## Proteins solubilized by sodium dodecyl sulfate from Escherichia coli K-12 MG1655 cells (rows 1–314 of 1570)

Escherichia coli K-12 MG1655 cells were lysed with the anionic detergent sodium dodecyl sulfate (SDS), the usual benchmark detergent for bottom-up proteomics. The clarified supernatant was digested with trypsin on S-Trap columns and analysed by label-free LC-MS/MS. The sample comes from a screen comparing which proteins different canonical and hybrid detergents release from the same bacteria, so the list reflects both cellular abundance and how well SDS solubilizes each protein.

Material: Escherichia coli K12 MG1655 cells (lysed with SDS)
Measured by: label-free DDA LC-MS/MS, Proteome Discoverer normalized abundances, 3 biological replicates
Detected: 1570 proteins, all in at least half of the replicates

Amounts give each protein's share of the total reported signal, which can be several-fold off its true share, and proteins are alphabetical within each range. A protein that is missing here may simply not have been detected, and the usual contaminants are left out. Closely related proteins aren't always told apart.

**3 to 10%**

| gene | accession |
| --- | --- |
| tnaA | P0A853 |

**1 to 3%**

| gene | accession |
| --- | --- |
| aceE | P0AFG8 |
| adhE | P0A9Q7 |
| eno | P0A6P9 |
| fusA | P0A6M8 |
| gapA | P0A9B2 |
| grcA | P68066 |
| groEL | P0A6F5 |
| pflB | P09373 |
| pgk | P0A799 |
| rplB | P60422 |
| rplI | P0A7R1 |
| rpsA | P0AG67 |
| rpsC | P0A7V3 |
| rpsD | P0A7V8 |
| rpsE | P0A7W1 |
| tig | P0A850 |
| tufB | P0CE48 |

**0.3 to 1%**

| symbol | accession |
| --- | --- |
| aceF | P06959 |
| ahpC | P0AE08 |
| aspA | P0AC38 |
| atpA | P0ABB0 |
| atpD | P0ABB4 |
| clpB | P63284 |
| dnaK | P0A6Y8 |
| fbaA | P0AB71 |
| fliC | P04949 |
| flu | P39180 |
| gatY | P0C8J6 |
| gatZ | P0C8J8 |
| glpK | P0A6F3 |
| gnd | P00350 |
| groES | P0A6F9 |
| hns | P0ACF8 |
| lpdA | P0A9P0 |
| lysU | P0A8N5 |
| malP | P00490 |
| mdh | P61889 |
| ompA | P0A910 |
| ompC | P06996 |
| pta | P0A9M8 |
| pykA | P21599 |
| pykF | P0AD61 |
| rplA | P0A7L0 |
| rplC | P60438 |
| rplD | P60723 |
| rplF | P0AG55 |
| rplJ | P0A7J3 |
| rplK | P0A7J7 |
| rplM | P0AA10 |
| rplN | P0ADY3 |
| rplO | P02413 |
| rplQ | P0AG44 |
| rplR | P0C018 |
| rplS | P0A7K6 |
| rplT | P0A7L3 |
| rplV | A0A377DLY6 |
| rplX | A0A2X1JEL2 |
| rplY | P68919 |
| rpoA | P0A7Z4 |
| rpoB | P0A8V2 |
| rpoC | P0A8T7 |
| rpsB | P0A7V0 |
| rpsG | P02359 |
| rpsI | P0A7X3 |
| rpsJ | P0A7R5 |
| rpsK | P0A7R9 |
| rpsM | P0A7S9 |
| rpsN | P0AG59 |
| rpsS | P0A7U3 |
| rpsU | P68679 |
| talB | P0A870 |
| tdcE | P42632 |
| tsf | P0A6P1 |

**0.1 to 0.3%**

| gene | accession |
| --- | --- |
| accC | P24182 |
| aceA | P0A9G6 |
| ackA | P0A6A3 |
| acnB | P36683 |
| adk | P69441 |
| alaS | P00957 |
| ansB | P00805 |
| asnS | P0A8M0 |
| aspC | P00509 |
| aspS | P21889 |
| bamA | P0A940 |
| bipA | P0DTT0 |
| cadA | P0A9H3 |
| crr | P69783 |
| cspC | P0A9Y6 |
| cydA | P0ABJ9 |
| dapD | P0A9D8 |
| deoB | P0A6K6 |
| deoD | P0ABP8 |
| dps | P0ABT2 |
| ECNG_04809 | F4UZK8 |
| fabA | P0A6Q3 |
| fabB | P0A953 |
| fabG | P0AEK2 |
| fabI | P0AEK4 |
| fkpA | P45523 |
| frdA | P00363 |
| frr | P0A805 |
| ftsH | P0AAI3 |
| ftsZ | P0A9A6 |
| gatA | P69828 |
| gatD | P0A9S3 |
| gcvT | P27248 |
| glpQ | P09394 |
| gltX | P04805 |
| glyA | P0A825 |
| glyS | P00961 |
| gpmA | P62707 |
| gpmI | P37689 |
| grpE | P09372 |
| gyrA | P0AES4 |
| hldD | P67910 |
| hslU | P0A6H5 |
| htpG | P0A6Z3 |
| hupA | P0ACF0 |
| hupB | P0ACF4 |
| icd | P08200 |
| ileS | P00956 |
| infB | P0A705 |
| infC | P0A707 |
| iscS | P0A6B7 |
| katG | P13029 |
| kdsA | P0A715 |
| lldD | P33232 |
| lon | P0A9M0 |
| lysS | P0A8N3 |
| malE | P0AEX9 |
| manX | P69797 |
| nusA | P0AFF6 |
| ompF | P02931 |
| ompX | P0A917 |
| oppA | P23843 |
| pckA | P22259 |
| pfkA | P0A796 |
| pgi | P0A6T1 |
| pheT | P07395 |
| pnp | P05055 |
| ppa | P0A7A9 |
| proS | P16659 |
| ptsI | P08839 |
| purA | P0A7D4 |
| pyrG | P0A7E5 |
| rbsB | P02925 |
| rho | P0AG30 |
| rne | P21513 |
| rplE | P62399 |
| rplL | P0A7K2 |
| rplP | P0ADY7 |
| rplU | P0AG48 |
| rplW | P0ADZ0 |
| rpmA | P0A7L8 |
| rpmB | P0A7M2 |
| rpmD | P0AG51 |
| rpmE | P0A7M9 |
| rpmG | P0A7N9 |
| rpsH | P0A7W7 |
| rpsL | P0A7S3 |
| rpsO | P0ADZ4 |
| rpsP | P0A7T3 |
| rpsR | P0A7T7 |
| rpsT | P0A7U7 |
| serS | P0A8L1 |
| sodA | P00448 |
| sodB | P0AGD3 |
| sucB | P0AFG6 |
| tar | P07017 |
| tdcB | P0AGF6 |
| thrB | P00547 |
| thrS | P0A8M3 |
| tktA | P27302 |
| tolC | P02930 |
| tpiA | P0A858 |
| udp | P12758 |
| valS | P07118 |
| wrbA | P0A8G6 |
| yfbU | P0A8W8 |

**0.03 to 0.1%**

| gene | accession |
| --- | --- |
| accA | P0ABD5 |
| accB | P0ABD8 |
| accD | P0A9Q5 |
| acrA | P0AE06 |
| arcA | P0A9Q1 |
| argS | P11875 |
| atpF | P0ABA0 |
| atpG | P0ABA6 |
| clpA | P0ABH9 |
| clpX | P0A6H1 |
| crp | A0A1V2SU17 |
| csrA | P69913 |
| cysK | P0ABK5 |
| cysS | P21888 |
| dacA | P0AEB2 |
| deaD | P0A9P6 |
| degP | P0C0V0 |
| dksA | P0ABS1 |
| dmsA | P18775 |
| ECKG_00963 | A0A7U9FX32 |
| eda | P0A955 |
| ettA | P0A9W3 |
| fabF | P0AAI5 |
| fabZ | P0A6Q6 |
| ffh | P0AGD7 |
| fklB | P0A9L3 |
| frdB | P0AC47 |
| galU | P0AEP3 |
| gcvP | P33195 |
| glf | P37747 |
| glmM | P31120 |
| glmS | P17169 |
| glnA | P0A9C5 |
| glnS | P00962 |
| glpA | P0A9C0 |
| glpT | P08194 |
| gltA | P0ABH7 |
| glyQ | P00960 |
| gmhA | P63224 |
| greA | P0A6W5 |
| guaA | P04079 |
| guaB | P0ADG7 |
| hflC | P0ABC3 |
| hflK | P0ABC7 |
| hisS | P60906 |
| hybC | P0ACE0 |
| kbl | P0AB77 |
| lamB | P02943 |
| lepA | P60785 |
| leuS | P07813 |
| luxS | P45578 |
| maeB | P76558 |
| maoP | P0ADN2 |
| mdoG | P33136 |
| metG | P00959 |
| metK | P0A817 |
| mglB | P0AEE5 |
| minD | P0AEZ3 |
| mreB | P0A9X4 |
| mukB | P22523 |
| nanA | P0A6L4 |
| ndh | P00393 |
| nfsB | P38489 |
| nrdA | P00452 |
| nuoC | P33599 |
| nuoG | P33602 |
| ompT | P09169 |
| ompW | P0A915 |
| pal | A0A377E6N8 |
| pepB | P37095 |
| pepD | P15288 |
| pepN | P04825 |
| pepQ | P21165 |
| pepT | P29745 |
| pgm | P36938 |
| pheS | P08312 |
| polA | P00582 |
| potD | P0AFK9 |
| ppc | P00864 |
| ppiB | P23869 |
| ppiD | P0ADY1 |
| prfB | P07012 |
| prlC | P27298 |
| proQ | P45577 |
| proV | P14175 |
| proX | P0AFM2 |
| prs | P0A717 |
| ptsH | P0AA04 |
| purB | P0AB89 |
| raiA | P0AD49 |
| rapA | P60240 |
| recA | P0A7G6 |
| rfbA | P37744 |
| ribE | P61714 |
| ridA | P0AF93 |
| rihA | P41409 |
| rpiA | P0A7Z0 |
| rpmC | P0A7M6 |
| rpmF | P0A7N4 |
| rpmH | A0A377BSE1 |
| rpoD | P00579 |
| rpsF | A0A140NGG7 |
| rpsQ | P0AG63 |
| sdaB | P30744 |
| secA | P10408 |
| secD | P0AG90 |
| skp | P0AEU7 |
| slyB | P0A905 |
| slyD | A0A3L1NDV5 |
| srlD | P05707 |
| sspA | P0ACA3 |
| sucA | P0AFG3 |
| sucC | P0A836 |
| sucD | P0AGE9 |
| surA | P0ABZ6 |
| tdcD | P11868 |
| tdcG | P42630 |
| tolB | P0A855 |
| tpx | P0A862 |
| treB | P36672 |
| treC | P28904 |
| trpS | P00954 |
| tsr | P02942 |
| tyrS | P0AGJ9 |
| upp | P0A8F0 |
| yajC | P0ADZ7 |
| yajQ | P0A8E7 |
| ychF | P0ABU2 |
| ydgA | P77804 |
| ydgH | P76177 |
| yfeX | P76536 |
| ygfZ | P0ADE8 |
| yhgF | P46837 |
| zwf | P0AC53 |

Translation elongation factors, ribosomal proteins, glycolytic enzymes and the chaperones GroEL, DnaK and trigger factor dominate the top, as expected for a bacterial lysate. Tryptophanase and the fermentative enzymes pyruvate formate-lyase (PflB), its glycyl-radical partner GrcA, TdcE and AdhE are unusually prominent, which points to cells harvested from dense or oxygen-limited cultures. Outer membrane proteins OmpA and OmpC and flagellin also rank high, showing that SDS releases envelope and surface proteins.